## utp20 (Small subunit processome component 20 homolog), Danio rerio

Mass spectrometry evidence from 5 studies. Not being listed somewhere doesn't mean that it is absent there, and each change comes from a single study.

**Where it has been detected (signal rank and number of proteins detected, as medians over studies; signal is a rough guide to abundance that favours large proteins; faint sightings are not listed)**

larval trunk [no. 1400 of 5700 (1 study)]
larva [no. 3300 of 6000 (1 study)]
liver [no. 3200 of 5200 (1 study)]
embryo [no. 5300 of 7700 (1 study)]

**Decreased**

day 28 (late stationary phase) vs day 4 (early exponential phase) — zebrafish PAC2 embryonic cell line cultured cells — 1.7-fold (n=3)
day 18 (early stationary phase) vs day 7 (mid-exponential phase) — zebrafish PAC2 embryonic cell line cultured cells — 1.7-fold (n=3)